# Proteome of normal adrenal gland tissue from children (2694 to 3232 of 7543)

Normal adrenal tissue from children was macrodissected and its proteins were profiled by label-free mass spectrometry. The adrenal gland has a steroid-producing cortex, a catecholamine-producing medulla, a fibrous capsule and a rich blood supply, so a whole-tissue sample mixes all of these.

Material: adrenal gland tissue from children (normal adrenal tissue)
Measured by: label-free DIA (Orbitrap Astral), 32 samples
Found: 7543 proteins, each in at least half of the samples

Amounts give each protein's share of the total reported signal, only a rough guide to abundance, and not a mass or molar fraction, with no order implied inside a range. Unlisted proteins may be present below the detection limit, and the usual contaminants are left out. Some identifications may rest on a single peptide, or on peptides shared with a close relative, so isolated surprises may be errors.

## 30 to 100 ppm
AADAC (Arylacetamide deacetylase)
ABCB8 (Mitochondrial potassium channel ATP-binding subunit)
ABCC1 (Multidrug resistance-associated protein 1)
ABCF2 (ATP-binding cassette sub-family F member 2)
ABI2 (Abl interactor 2)
ABI3 (ABI gene family member 3)
ABR (Active breakpoint cluster region-related protein)
ACACB (Acetyl-CoA carboxylase 2)
ACAD8 (Isobutyryl-CoA dehydrogenase, mitochondrial)
ACOX2 (Peroxisomal acyl-coenzyme A oxidase 2)
ACSL4 (Long-chain-fatty-acid--CoA ligase 4)
ACSS2 (Acetyl-coenzyme A synthetase, cytoplasmic)
ACTL6A (Actin-like protein 6A)
ACTR10 (Actin-related protein 10)
ADCY6 (Adenylate cyclase type 6)
ADGRE5 (Adhesion G protein-coupled receptor E5)
ADH1A (Alcohol dehydrogenase 1A)
ADIRF (Adipogenesis regulatory factor)
AFDN (Afadin)
AFG2A (ATPase family gene 2 protein homolog A)
AGPAT5 (1-acyl-sn-glycerol-3-phosphate acyltransferase epsilon)
AHCTF1 (Protein ELYS)
AIDA (Axin interactor, dorsalization-associated protein)
AIFM2 (Ferroptosis suppressor protein 1)
AKT1S1 (Proline-rich AKT1 substrate 1)
ALDH18A1 (Delta-1-pyrroline-5-carboxylate synthase)
ALDH3B1 (Aldehyde dehydrogenase family 3 member B1)
ALG11 (GDP-Man:Man(3)GlcNAc(2)-PP-Dol alpha-1,2-mannosyltransferase)
ALG14 (UDP-N-acetylglucosamine transferase subunit ALG14)
ALG3 (Dol-P-Man:Man(5)GlcNAc(2)-PP-Dol alpha-1,3-mannosyltransferase)
ANKHD1 (Ankyrin repeat and KH domain-containing protein 1)
ANKRD16 (Ankyrin repeat domain-containing protein 16)
AP3S1 (AP-3 complex subunit sigma-1)
APIP (Methylthioribulose-1-phosphate dehydratase)
APOC2 (Apolipoprotein C-II)
APOOL (MICOS complex subunit MIC27)
APPL2 (DCC-interacting protein 13-beta)
ARAF (Serine/threonine-protein kinase A-Raf)
ARHGEF12 (Rho guanine nucleotide exchange factor 12)
ARHGEF6 (Rho guanine nucleotide exchange factor 6)
ARL2BP (ADP-ribosylation factor-like protein 2-binding protein)
ARMC1 (Armadillo repeat-containing protein 1)
ARMC8 (Armadillo repeat-containing protein 8)
ARMCX1 (Armadillo repeat-containing X-linked protein 1)
ARPC1A (Actin-related protein 2/3 complex subunit 1A)
ARPIN (Arpin)
ARVCF (Splicing regulator ARVCF)
ASCC3 (Activating signal cointegrator 1 complex subunit 3)
ASPSCR1 (Tether containing UBX domain for GLUT4)
ATG7 (Ubiquitin-like modifier-activating enzyme ATG7)
ATP13A1 (Endoplasmic reticulum transmembrane helix translocase)
ATP2A3 (Sarcoplasmic/endoplasmic reticulum calcium ATPase 3)
ATP7A (Copper-transporting ATPase 1)
ATPAF1 (ATP synthase mitochondrial F1 complex assembly factor 1)
BAZ1B (Tyrosine-protein kinase BAZ1B)
BECN1 (Beclin-1)
BLOC1S5 (Biogenesis of lysosome-related organelles complex 1 subunit 5)
BPNT1 (3'(2'),5'-bisphosphate nucleotidase 1)
BRAT1 (Integrator complex assembly factor BRAT1)
BRD3 (Bromodomain-containing protein 3)
BRIX1 (Ribosome biogenesis protein BRX1 homolog)
C11orf54 (Ester hydrolase C11orf54)
C17orf75 (Protein Njmu-R1)
C4BPB (C4b-binding protein beta chain)
C8A (Complement component C8 alpha chain)
CAMK1G (calcium/calmodulin-dependent protein kinase)
CAP2 (Adenylyl cyclase-associated protein 2)
CASP9 (Caspase-9)
CCAR1 (Cell division cycle and apoptosis regulator protein 1)
CCNY (Cyclin-Y)
CD2AP (CD2-associated protein)
CD2BP2 (CD2 antigen cytoplasmic tail-binding protein 2)
CDH2 (Cadherin-2)
CDK11B (Cyclin-dependent kinase 11B)
CDK5 (Cyclin-dependent kinase 5)
CHKB (Choline/ethanolamine kinase)
CHPT1 (Cholinephosphotransferase 1)
CIAPIN1 (Anamorsin)
CKMT1A (Creatine kinase U-type, mitochondrial)
CLIP1 (CAP-Gly domain-containing linker protein 1)
CLIP2 (CAP-Gly domain-containing linker protein 2)
CLPTM1L (Lipid scramblase CLPTM1L)
CLYBL (Citramalyl-CoA lyase, mitochondrial)
CMTR1 (Cap-specific mRNA (nucleoside-2'-O-)-methyltransferase 1)
CNN2 (Calponin-2)
CNOT3 (CCR4-NOT transcription complex subunit 3)
COA4 (Cytochrome c oxidase assembly factor 4 homolog, mitochondrial)
COG2 (Conserved oligomeric Golgi complex subunit 2)
COG4 (Conserved oligomeric Golgi complex subunit 4)
COG8 (Conserved oligomeric Golgi complex subunit 8)
COTL1 (Coactosin-like protein)
CPN1 (Carboxypeptidase N catalytic chain)
CREBRF (CREB3 regulatory factor)
CRK (Adapter molecule crk)
CRNKL1 (Crooked neck-like protein 1)
CRYZL1 (Quinone oxidoreductase-like protein 1)
CSNK1D (Casein kinase I isoform delta)
CSNK2B (Casein kinase II subunit beta)
CSTF1 (Cleavage stimulation factor subunit 1)
CSTF3 (Cleavage stimulation factor subunit 3)
CTHRC1 (Collagen triple helix repeat-containing protein 1)
CTPS2 (CTP synthase 2)
CTR9 (RNA polymerase-associated protein CTR9 homolog)
CTTNBP2 (Cortactin-binding protein 2)
CUL1 (Cullin-1)
CUL2 (Cullin-2)
CUL5 (Cullin-5)
DBN1 (Drebrin)
DCAF11 (DDB1- and CUL4-associated factor 11)
DDB2 (DNA damage-binding protein 2)
DDHD2 (Triacylglycerol hydrolase DDHD2)
DDX21 (Nucleolar RNA helicase 2)
DDX27 (Probable ATP-dependent RNA helicase DDX27)
DDX60 (Probable ATP-dependent RNA helicase DDX60)
DERPC (Decreased expression in renal and prostate cancer protein)
DGKA (Diacylglycerol kinase alpha)
DHX35 (Probable ATP-dependent RNA helicase DHX35)
DIDO1 (Death-inducer obliterator 1)
DIP2B (Disco-interacting protein 2 homolog B)
DIS3L2 (DIS3-like exonuclease 2)
DMXL1 (DmX-like protein 1)
DNAJA1 (DnaJ homolog subfamily A member 1)
DNAJA2 (DnaJ homolog subfamily A member 2)
DNAJB11 (DnaJ homolog subfamily B member 11)
DNAJB2 (DnaJ homolog subfamily B member 2)
DNAJC11 (DnaJ homolog subfamily C member 11)
DNAJC19 (Mitochondrial import inner membrane translocase subunit TIM14)
DOCK8 (Dedicator of cytokinesis protein 8)
DPP9 (Dipeptidyl peptidase 9)
DR1 (Protein Dr1)
DRG1 (Developmentally-regulated GTP-binding protein 1)
DST (Dystonin)
DYNC1LI1 (Cytoplasmic dynein 1 light intermediate chain 1)
DYNLL1 (Dynein light chain 1, cytoplasmic)
DYSF (Dysferlin)
EARS2 (Nondiscriminating glutamyl-tRNA synthetase EARS2, mitochondrial)
EBNA1BP2 (Probable rRNA-processing protein EBP2)
ECHDC3 (Enoyl-CoA hydratase domain-containing protein 3, mitochondrial)
EFR3A (Protein EFR3 homolog A)
EGFL7 (Epidermal growth factor-like protein 7)
EGLN1 (Egl nine homolog 1)
EHHADH (Peroxisomal bifunctional enzyme)
EI24 (Etoposide-induced protein 2.4 homolog)
EIF2A (Eukaryotic translation initiation factor 2A)
EIF4B (Eukaryotic translation initiation factor 4B)
ELMO2 (Engulfment and cell motility protein 2)
ELOB (Elongin-B)
ELOC (Elongin-C)
ELP1 (Elongator complex protein 1)
EMC2 (ER membrane protein complex subunit 2)
EMC6 (ER membrane protein complex subunit 6)
ENDOG (Endonuclease G, mitochondrial)
ENY2 (Transcription and mRNA export factor ENY2)
EPS8 (Epidermal growth factor receptor kinase substrate 8)
EPS8L2 (Epidermal growth factor receptor kinase substrate 8-like protein 2)
ERH (Enhancer of rudimentary homolog)
ERLEC1 (Endoplasmic reticulum lectin 1)
ERLIN1 (Erlin-1)
EXOC2 (Exocyst complex component 2)
EXOC6B (Exocyst complex component 6B)
EXOC7 (Exocyst complex component 7)
EXOSC10 (Exosome complex component 10)
EXOSC5 (Exosome complex component RRP46)
F12 (Coagulation factor XII)
FAM114A2 (Protein FAM114A2)
FAM98C (Protein FAM98C)
FARSB (Phenylalanine--tRNA ligase beta subunit)
FASTKD2 (FAST kinase domain-containing protein 2, mitochondrial)
FBXL20 (F-box/LRR-repeat protein 20)
FCER1G (High affinity immunoglobulin epsilon receptor subunit gamma)
FDFT1 (Squalene synthase)
FHIP2A (FHF complex subunit HOOK interacting protein 2A)
FKBP15 (FK506-binding protein 15)
FKBP7 (Peptidyl-prolyl cis-trans isomerase FKBP7)
FKBP8 (Peptidyl-prolyl cis-trans isomerase FKBP8)
FLYWCH2 (FLYWCH family member 2)
FOCAD (Focadhesin)
GADD45GIP1 (Large ribosomal subunit protein mL64)
GALK2 (N-acetylgalactosamine kinase)
GALNT1 (Polypeptide N-acetylgalactosaminyltransferase 1)
GAMT (Guanidinoacetate N-methyltransferase)
GARS1 (Glycine--tRNA ligase)
GATM (Glycine amidinotransferase, mitochondrial)
GCDH (Glutaryl-CoA dehydrogenase, mitochondrial)
GDAP1 (Ganglioside-induced differentiation-associated protein 1)
GGH (Gamma-glutamyl hydrolase)
GIMAP8 (GTPase IMAP family member 8)
GIPC1 (PDZ domain-containing protein GIPC1)
GIT1 (ARF GTPase-activating protein GIT1)
GLT8D1 (Glycosyltransferase 8 domain-containing protein 1)
GLYR1 (Cytokine-like nuclear factor N-PAC)
GMFG (Glia maturation factor gamma)
GMPPA (Mannose-1-phosphate guanylyltransferase regulatory subunit alpha)
GNE (Bifunctional UDP-N-acetylglucosamine 2-epimerase/N-acetylmannosamine kinase)
GNG7 (Guanine nucleotide-binding protein G(I)/G(S)/G(O) subunit gamma-7)
GOLGA4 (Golgin subfamily A member 4)
GOLGA7 (Golgin subfamily A member 7)
GOLPH3L (Golgi phosphoprotein 3-like)
GPKOW (G-patch domain and KOW motifs-containing protein)
GRB14 (Growth factor receptor-bound protein 14)
GRIPAP1 (GRIP1-associated protein 1)
GSK3A (Glycogen synthase kinase-3 alpha)
GSPT1 (Eukaryotic peptide chain release factor GTP-binding subunit ERF3A)
GTF2B (Transcription initiation factor IIB)
GTF3C1 (General transcription factor 3C polypeptide 1)
GTF3C3 (General transcription factor 3C polypeptide 3)
GTPBP4 (GTP-binding protein 4)
GUCY1B1 (Guanylate cyclase soluble subunit beta-1)
HAX1 (HCLS1-associated protein X-1)
HBS1L (HBS1-like protein)
HDAC6 (Protein deacetylase HDAC6)
HEATR3 (HEAT repeat-containing protein 3)
HECTD1 (E3 ubiquitin-protein ligase HECTD1)
HERC4 (Probable E3 ubiquitin-protein ligase HERC4)
HIP1 (Huntingtin-interacting protein 1)
HMGB3 (High mobility group protein B3)
HNRNPH2 (Heterogeneous nuclear ribonucleoprotein H2)
HOOK3 (Protein Hook homolog 3)
HS2ST1 (Heparan sulfate 2-O-sulfotransferase 1)
HSPA14 (Heat shock 70 kDa protein 14)
HYI (Putative hydroxypyruvate isomerase)
IAH1 (Isoamyl acetate-hydrolyzing esterase 1 homolog)
ICAM1 (Intercellular adhesion molecule 1)
IFT27 (Intraflagellar transport protein 27 homolog)
IGHV1-46 (Immunoglobulin heavy variable 1-46)
IGKV2-28/IGKV2D-28 (Immunoglobulin kappa variable 2-28)
IGLV1-51 (Immunoglobulin lambda variable 1-51)
IGLV3-10 (Immunoglobulin lambda variable 3-10)
IGLV5-39 (Immunoglobulin lambda variable 5-39)
IK (Protein Red)
IL16 (Pro-interleukin-16)
IMPACT (Protein IMPACT)
INF2 (Inverted formin-2)
INPPL1 (Phosphatidylinositol 3,4,5-trisphosphate 5-phosphatase 2)
INTS1 (Integrator complex subunit 1)
INTS11 (Integrator complex subunit 11)
IQCB1 (IQ calmodulin-binding motif-containing protein 1)
IRF2BP1 (Interferon regulatory factor 2-binding protein 1)
IRF2BPL (Probable E3 ubiquitin-protein ligase IRF2BPL)
ITGA11 (Integrin alpha-11)
ITGAM (Integrin alpha-M)
ITGB2 (Integrin beta-2)
ITGB3 (Integrin beta-3)
ITSN1 (Intersectin-1)
KBTBD11 (Kelch repeat and BTB domain-containing protein 11)
KDM1A (Lysine-specific histone demethylase 1A)
KGD4 (Alpha-ketoglutarate dehydrogenase component 4)
KIAA1210 (Acrosomal protein KIAA1210)
KLC1 (Kinesin light chain 1)
KLC4 (Kinesin light chain 4)
KLHDC8B (Kelch domain-containing protein 8B)
LACTB (Serine beta-lactamase-like protein LACTB, mitochondrial)
LANCL2 (LanC-like protein 2)
LARP7 (La-related protein 7)
LARS2 (Leucine--tRNA ligase, mitochondrial)
LBP (Lipopolysaccharide-binding protein)
LBR (Delta(14)-sterol reductase LBR)
LDAF1 (Lipid droplet assembly factor 1)
LDLR (Low-density lipoprotein receptor)
LMBR1 (Limb region 1 protein homolog)
LSM12 (Protein LSM12)
LXN (Latexin)
LZIC (Protein LZIC)
LZTFL1 (Leucine zipper transcription factor-like protein 1)
MADD (MAP kinase-activating death domain protein)
MAIP1 (m-AAA protease-interacting protein 1, mitochondrial)
MAN1A1 (Mannosyl-oligosaccharide 1,2-alpha-mannosidase IA)
MANF (Mesencephalic astrocyte-derived neurotrophic factor)
MARS2 (Methionine--tRNA ligase, mitochondrial)
MCFD2 (Multiple coagulation factor deficiency protein 2)
MDN1 (Midasin)
MEN1 (Menin)
MEPCE (7SK snRNA methylphosphate capping enzyme)
MESD (LRP chaperone MESD)
MEST (Mesoderm-specific transcript homolog protein)
METTL26 (Methyltransferase-like 26)
MINPP1 (Multiple inositol polyphosphate phosphatase 1)
MIOS (GATOR2 complex protein MIOS)
MIPEP (Mitochondrial intermediate peptidase)
MMS19 (MMS19 nucleotide excision repair protein homolog)
MOB1B/MOB1A (MOB kinase activator 1B)
MOCS2 (Molybdopterin synthase sulfur carrier subunit)
MROH1 (Maestro heat-like repeat-containing protein family member 1)
MRPL1 (Large ribosomal subunit protein uL1m)
MRPL10 (Large ribosomal subunit protein uL10m)
MRPL24 (Large ribosomal subunit protein uL24m)
MRPL44 (Large ribosomal subunit protein mL44)
MRPL47 (Large ribosomal subunit protein uL29m)
MRPL49 (Large ribosomal subunit protein mL49)
MRPL50 (Large ribosomal subunit protein mL50)
MRPS26 (Small ribosomal subunit protein mS26)
MRPS27 (Small ribosomal subunit protein mS27)
MRPS35 (Small ribosomal subunit protein mS35)
MTIF2 (Translation initiation factor IF-2, mitochondrial)
MTOR (Serine/threonine-protein kinase mTOR)
MTRES1 (Mitochondrial transcription rescue factor 1)
MTX1 (Metaxin-1)
MXRA8 (Matrix remodeling-associated protein 8)
NACC1 (Nucleus accumbens-associated protein 1)
NAPG (Gamma-soluble NSF attachment protein)
NCK1 (SH2/SH3 adapter protein NCK1)
NCKIPSD (NCK-interacting protein with SH3 domain)
NDRG4 (Protein NDRG4)
NDUFA6 (NADH dehydrogenase [ubiquinone] 1 alpha subcomplex subunit 6)
NDUFB9 (NADH dehydrogenase [ubiquinone] 1 beta subcomplex subunit 9)
NEFM (Neurofilament medium polypeptide)
NEK7 (Serine/threonine-protein kinase Nek7)
NELFA (Negative elongation factor A)
NELFCD (Negative elongation factor C/D)
NELFE (Negative elongation factor E)
NFASC (Neurofascin)
NIBAN1 (Protein Niban 1)
NLRX1 (NLR family member X1)
NMD3 (60S ribosomal export protein NMD3)
NPEPL1 (Probable aminopeptidase NPEPL1)
NPNT (Nephronectin)
NRP1 (Neuropilin-1)
NT5C2 (Cytosolic purine 5'-nucleotidase)
NUBP2 (Cytosolic Fe-S cluster assembly factor NUBP2)
NUCB2 (Nucleobindin-2)
NUDT16L1 (Tudor-interacting repair regulator protein)
NUMBL (Numb-like protein)
NUP153 (Nuclear pore complex protein Nup153)
NUP160 (Nuclear pore complex protein Nup160)
NUP210 (Nuclear pore membrane glycoprotein 210)
NUP37 (Nucleoporin Nup37)
NUP54 (Nucleoporin p54)
OCRL (Inositol polyphosphate 5-phosphatase OCRL)
ODR4 (Protein odr-4 homolog)
OGT (UDP-N-acetylglucosamine--peptide N-acetylglucosaminyltransferase 110 kDa subunit)
OPTN (Optineurin)
P3H1 (Prolyl 3-hydroxylase 1)
P4HA1 (Prolyl 4-hydroxylase subunit alpha-1)
PAK2 (Serine/threonine-protein kinase PAK 2)
PAK4 (Serine/threonine-protein kinase PAK 4)
PALM2AKAP2 (PALM2-AKAP2 fusion protein)
PAPLN (Papilin)
PCYOX1L (Prenylcysteine oxidase 1-like)
PDCD10 (Programmed cell death protein 10)
PDE6D (Retinal rod rhodopsin-sensitive cGMP 3',5'-cyclic phosphodiesterase subunit delta)
PDF (Peptide deformylase, mitochondrial)
PDK1 ([Pyruvate dehydrogenase (acetyl-transferring)] kinase isozyme 1, mitochondrial)
PELO (Protein pelota homolog)
PELP1 (Proline-, glutamic acid- and leucine-rich protein 1)
PFDN5 (Prefoldin subunit 5)
PGGT1B (Geranylgeranyl transferase type-1 subunit beta)
PGM3 (Phosphoacetylglucosamine mutase)
PHF2 (Lysine-specific demethylase PHF2)
PI4K2A (Phosphatidylinositol 4-kinase type 2-alpha)
PIBF1 (Progesterone-induced-blocking factor 1)
PIGS (GPI-anchor transamidase component PIGS)
PIH1D1 (PIH1 domain-containing protein 1)
PIN1 (Peptidyl-prolyl cis-trans isomerase NIMA-interacting 1)
PIP4K2A (Phosphatidylinositol 5-phosphate 4-kinase type-2 alpha)
PIP4K2B (Phosphatidylinositol 5-phosphate 4-kinase type-2 beta)
PKIG (cAMP-dependent protein kinase inhibitor gamma)
PKLR (Pyruvate kinase PKLR)
PLCB2 (1-phosphatidylinositol 4,5-bisphosphate phosphodiesterase beta-2)
PLCB3 (1-phosphatidylinositol 4,5-bisphosphate phosphodiesterase beta-3)
PLTP (Phospholipid transfer protein)
PLXDC2 (Plexin domain-containing protein 2)
PMVK (Phosphomevalonate kinase)
PNPLA8 (Calcium-independent phospholipase A2-gamma)
PODXL (Podocalyxin)
POGLUT1 (Protein O-glucosyltransferase 1)
POLR2B (DNA-directed RNA polymerase II subunit RPB2)
POLR2E (DNA-directed RNA polymerases I, II, and III subunit RPABC1)
POTEKP (Putative beta-actin-like protein 3)
PPIH (Peptidyl-prolyl cis-trans isomerase H)
PPL (Periplakin)
PPP1R21 (Protein phosphatase 1 regulatory subunit 21)
PPP6R1 (Serine/threonine-protein phosphatase 6 regulatory subunit 1)
PPP6R2 (Serine/threonine-protein phosphatase 6 regulatory subunit 2)
PPP6R3 (Serine/threonine-protein phosphatase 6 regulatory subunit 3)
PQBP1 (Polyglutamine-binding protein 1)
PRKD1 (Serine/threonine-protein kinase D1)
PRPS2 (Ribose-phosphate pyrophosphokinase 2)
PRPSAP2 (Phosphoribosyl pyrophosphate synthase-associated protein 2)
PRRC1 (Protein PRRC1)
PRTFDC1 (Phosphoribosyltransferase domain-containing protein 1)
PRUNE1 (Exopolyphosphatase PRUNE1)
PSMB10 (Proteasome subunit beta type-10)
PSMD10 (26S proteasome non-ATPase regulatory subunit 10)
PSPH (Phosphoserine phosphatase)
PTCD3 (Small ribosomal subunit protein mS39)
PTDSS1 (Phosphatidylserine synthase 1)
PTGR1 (Prostaglandin reductase 1)
PURB (Transcriptional regulator protein Pur-beta)
RABEP1 (Rab GTPase-binding effector protein 1)
RABGEF1 (Rab5 GDP/GTP exchange factor)
RABGGTA (Geranylgeranyl transferase type-2 subunit alpha)
RABL3 (Rab-like protein 3)
RAD23A (UV excision repair protein RAD23 homolog A)
RANBP10 (Ran-binding protein 10)
RANBP2 (E3 SUMO-protein ligase RanBP2)
RANBP6 (Ran-binding protein 6)
RASIP1 (Ras-interacting protein 1)
RAVER1 (Ribonucleoprotein PTB-binding 1)
RBM12B (RNA-binding protein 12B)
RBM22 (Pre-mRNA-splicing factor RBM22)
RBM47 (RNA-binding protein 47)
RDH14 (Retinol dehydrogenase 14)
RETREG3 (Reticulophagy regulator 3)
RHOA (Transforming protein RhoA)
RILPL1 (RILP-like protein 1)
RNF14 (E3 ubiquitin-protein ligase RNF14)
RNF20 (E3 ubiquitin-protein ligase BRE1A)
RPA2 (Replication protein A 32 kDa subunit)
RPF2 (Ribosome production factor 2 homolog)
RPL32 (Large ribosomal subunit protein eL32)
RPL39/RPL39P5 (Large ribosomal subunit protein eL39)
RPS5 (Small ribosomal subunit protein uS7)
RPTOR (Regulatory-associated protein of mTOR)
RRAGA (Ras-related GTP-binding protein A)
RRM2B (Ribonucleoside-diphosphate reductase subunit M2 B)
RRP8 (Ribosomal RNA-processing protein 8)
RSL1D1 (Ribosomal L1 domain-containing protein 1)
RTCA (RNA 3'-terminal phosphate cyclase)
RTL8C (Retrotransposon Gag-like protein 8C)
SASH1 (SAM and SH3 domain-containing protein 1)
SBF1 (Myotubularin-related protein 5)
SCAMP4 (Secretory carrier-associated membrane protein 4)
SCD5 (Stearoyl-CoA desaturase 5)
SCYL2 (SCY1-like protein 2)
SDC4 (Syndecan-4)
SDSL (Serine dehydratase-like)
SEC62 (Translocation protein SEC62)
SEC63 (Translocation protein SEC63 homolog)
SEPTIN5 (Septin-5)
SERPINA6 (Corticosteroid-binding globulin)
SFXN2 (Sideroflexin-2)
SGTA (Small glutamine-rich tetratricopeptide repeat-containing protein alpha)
SH3GLB1 (Endophilin-B1)
SHC1 (SHC-transforming protein 1)
SHFL (Shiftless antiviral inhibitor of ribosomal frameshifting protein)
SHMT1 (Serine hydroxymethyltransferase, cytosolic)
SHTN1 (Shootin-1)
SIAE (Sialate O-acetylesterase)
SKIC8 (Superkiller complex protein 8)
SLAIN2 (SLAIN motif-containing protein 2)
SLC25A22 (Mitochondrial glutamate carrier 1)
SLC27A4 (Long-chain fatty acid transport protein 4)
SMAD5 (Mothers against decapentaplegic homolog 5)
SMARCC2 (SWI/SNF complex subunit SMARCC2)
SMARCE1 (SWI/SNF-related matrix-associated actin-dependent regulator of chromatin subfamily E member 1)
SMPD1 (Sphingomyelin phosphodiesterase)
SMTN (Smoothelin)
SMYD5 (Protein-lysine N-trimethyltransferase SMYD5)
SNX4 (Sorting nexin-4)
SORT1 (Sortilin)
SPATA20 (Spermatogenesis-associated protein 20)
SPCS3 (Signal peptidase complex subunit 3)
SPEG (Striated muscle preferentially expressed protein kinase)
SPPL2A (Signal peptide peptidase-like 2A)
SREK1 (Splicing regulatory glutamine/lysine-rich protein 1)
SRP54 (Signal recognition particle subunit SRP54)
SRPX (Sushi repeat-containing protein SRPX)
SSH3 (Protein phosphatase Slingshot homolog 3)
STAG2 (Cohesin subunit SA-2)
STAT3 (Signal transducer and activator of transcription 3)
STAU1 (Double-stranded RNA-binding protein Staufen homolog 1)
STXBP3 (Syntaxin-binding protein 3)
SUGP2 (SURP and G-patch domain-containing protein 2)
SULT1A1 (Sulfotransferase 1A1)
SUPT5H (Transcription elongation factor SPT5)
SUPV3L1 (ATP-dependent RNA helicase SUPV3L1, mitochondrial)
SURF1 (Surfeit locus protein 1)
SYAP1 (Synapse-associated protein 1)
TAB1 (TGF-beta-activated kinase 1 and MAP3K7-binding protein 1)
TAF1 (Transcription initiation factor TFIID subunit 1)
TAP2 (Antigen peptide transporter 2)
TBC1D5 (TBC1 domain family member 5)
TBCEL (Tubulin-specific chaperone cofactor E-like protein)
TBL1XR1 (F-box-like/WD repeat-containing protein TBL1XR1)
TBL2 (Transducin beta-like protein 2)
TBXAS1 (Thromboxane-A synthase)
TCEA3 (Transcription elongation factor A protein 3)
TFG (Protein TFG)
THBS2 (Thrombospondin-2)
THOC1 (THO complex subunit 1)
THOC2 (THO complex subunit 2)
THOP1 (Thimet oligopeptidase)
THTPA (Thiamine-triphosphatase)
TIMM10B (Mitochondrial import inner membrane translocase subunit Tim10 B)
TIMMDC1 (Complex I assembly factor TIMMDC1, mitochondrial)
TLE5 (TLE family member 5)
TM7SF2 (Delta(14)-sterol reductase TM7SF2)
TM9SF1 (Transmembrane 9 superfamily member 1)
TMEM106B (Transmembrane protein 106B)
TMEM128 (Transmembrane protein 128)
TMEM160 (Transmembrane protein 160)
TMEM231 (Transmembrane protein 231)
TMEM41A (Transmembrane protein 41A)
TMEM97 (Sigma intracellular receptor 2)
TMTC3 (Protein O-mannosyl-transferase TMTC3)
TOR1B (Torsin-1B)
TOR3A (Torsin-3A)
TPT1 (Translationally-controlled tumor protein)
TRAPPC6B (Trafficking protein particle complex subunit 6B)
TRIM21 (E3 ubiquitin-protein ligase TRIM21)
TRIOBP (TRIO and F-actin-binding protein)
TRIP10 (Cdc42-interacting protein 4)
TRIP6 (Thyroid receptor-interacting protein 6)
TRMT2A (tRNA (uracil-5-)-methyltransferase homolog A)
TRMT5 (tRNA (guanine(37)-N(1))-methyltransferase)
TRRAP (Transformation/transcription domain-associated protein)
TTC19 (Tetratricopeptide repeat protein 19, mitochondrial)
TUBB3 (Tubulin beta-3 chain)
TWF2 (Twinfilin-2)
TXN (Thioredoxin)
UAP1L1 (UDP-N-acetylhexosamine pyrophosphorylase-like protein 1)
UBAC1 (Ubiquitin-associated domain-containing protein 1)
UBAC2 (Ubiquitin-associated domain-containing protein 2)
UBAP2L (Ubiquitin-associated protein 2-like)
UBE2D3 (Ubiquitin-conjugating enzyme E2 D3)
UBE3A (Ubiquitin-protein ligase E3A)
UBFD1 (Ubiquitin domain-containing protein UBFD1)
UBXN4 (UBX domain-containing protein 4)
UCKL1 (Uridine-cytidine kinase-like 1)
UNC119B (Protein unc-119 homolog B)
USP13 (Ubiquitin carboxyl-terminal hydrolase 13)
USP19 (Ubiquitin carboxyl-terminal hydrolase 19)
USP47 (Ubiquitin carboxyl-terminal hydrolase 47)
UXT (Protein UXT)
VAMP7 (Vesicle-associated membrane protein 7)
VKORC1L1 (Vitamin K epoxide reductase complex subunit 1-like protein 1)
VPS13A (Intermembrane lipid transfer protein VPS13A)
VPS33A (Vacuolar protein sorting-associated protein 33A)
VPS51 (Vacuolar protein sorting-associated protein 51 homolog)
VSIG4 (V-set and immunoglobulin domain-containing protein 4)
WBP11 (WW domain-binding protein 11)
WDR81 (WD repeat-containing protein 81)
WIPF2 (WAS/WASL-interacting protein family member 2)
WNK1 (Serine/threonine-protein kinase WNK1)
WRNIP1 (ATPase WRNIP1)
XRN1 (5'-3' exoribonuclease 1)
YAP1 (Transcriptional coactivator YAP1)
YIF1A (Protein YIF1A)
ZW10 (Centromere/kinetochore protein zw10 homolog)